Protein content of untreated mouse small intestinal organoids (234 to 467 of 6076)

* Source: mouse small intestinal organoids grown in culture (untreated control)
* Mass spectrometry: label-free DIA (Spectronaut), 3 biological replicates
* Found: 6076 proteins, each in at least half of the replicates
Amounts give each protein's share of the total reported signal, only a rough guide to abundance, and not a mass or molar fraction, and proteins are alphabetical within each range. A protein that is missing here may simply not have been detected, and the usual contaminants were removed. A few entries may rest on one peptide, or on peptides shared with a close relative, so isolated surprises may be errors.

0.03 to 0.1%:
* Aacs
* Abca13
* Abracl
* Acaa2
* Acadm
* Acly
* Acox2
* Acsl5
* Acta1
* Actn4
* Actr3
* Akr1a1
* Ano3
* Anxa2
* Apex1
* Aprt
* Arl3
* Arpc4
* Asph
* Atic
* Atp5f1d
* Atp5mj
* Atp5pb
* Atp5pf
* Banf1
* Bub3
* C1qbp
* Cask
* Cct4
* Cct6a
* Cct7
* Cct8
* Ces2a
* Ces2c
* Clic1
* Cndp2
* Copa
* Cotl1
* Cox6b1
* Cox6c
* Cse1l
* Ctnnb1
* Cyb5b
* Cyb5r3
* Cyc1
* Cycs
* Cyp2b10
* D2hgdh
* Ddost
* Defa29
* Dhrs4
* Dhx9
* Dlat
* Dlst
* Dync1h1
* Ehd1
* Eif1ad
* Eif2s1
* Eif3a
* Eif3c
* Eif4a3
* Eif5a
* Elavl1
* Erp29
* Esd
* Etfa
* Fabp2
* Fasn
* Fdps
* Fh
* Fkbp4
* Flnb
* Fubp1
* G3bp1
* Ganab
* Gdi2
* Glrx
* Glud1
* Gmds
* Gmeb1
* Gpd1
* Gpd2
* Gpx2
* Gsta4
* H1-0
* H3-5/H3-3a
* H3c2
* Hadha
* Hadhb
* Hint1
* Hmgb2
* Hnrnpd
* Hnrnpf
* Hnrnph2
* Hnrnpll
* Hnrnpm
* Hnrnpul2
* Hsd17b10
* Hspa2
* Iars1
* Ide
* Idi1
* Insr
* Ipo5
* Isyna1
* Khsrp
* Kmt2d
* Kpnb1
* Lama4
* Lap3
* Lonp1
* Lpcat3
* Lrpprc
* Map2k2
* Mgst1
* Mrpl13
* Mtarc2
* Mtch2
* Mybbp1a
* Myl12b
* Myl6
* NaN
* Nasp
* Ndufa13
* Ndufa2
* Ndufb10
* Ndufs1
* Nono
* Oxct1
* Pa2g4
* Pafah1b3
* Park7
* Pcna
* Pdhb
* Pdia6
* Pebp1
* Pfas
* Plcb3
* Por
* Ppa1
* Ppib
* Ppp2r1a
* Prdx5
* Prkcsh
* Psap
* Psma4
* Psme1
* Ptges3
* Ptgr1
* Pycard
* Q3UPC7, Uncharacterized protein KIAA0825 homolog
* Rab1a
* Rab31
* Rab7a
* Raly
* Ranbp1
* Rars1
* Rpl13a
* Rpl15
* Rpl21
* Rpl23a
* Rpl24
* Rpl26
* Rpl27a
* Rpl28
* Rpl3
* Rpl34
* Rpl35a
* Rpl5
* Rpn2
* Rps15
* Rps20
* Rps21
* Rps23
* Rps27l
* Rps5
* Sacm1l
* Scp2
* Sdha
* Sdhb
* Serbp1
* Serpinb1a
* Set
* Sh2d4b
* Slc12a2
* Slc35b2
* Snd1
* Snrpb/Snrpn
* Snrpd3
* Snrpe
* Sorbs3
* Sord
* Sri
* Srm
* Srsf1
* Srsf2
* Srsf3
* Srsf7
* Ssb
* Ssr1
* Suclg2
* Syncrip
* Tagln2
* Tars1
* Tcp1
* Tecr
* Tff3
* Tmpo
* Trap1
* Trim28
* Tspan8
* Tubb4a
* Twf1
* Txndc5
* Txnl1
* Uba1
* Ube2d2
* Ube2n
* Uqcr10
* Uqcrb
* Uqcrc2
* Usp14
* Usp5
* Vars1
* Vdac1
* Vdac3
* Vil1
* Wdr1
* Xpo1
* Ybx1
* Ywhaq
* Ywhaz
* Zbtb41
* Znfx1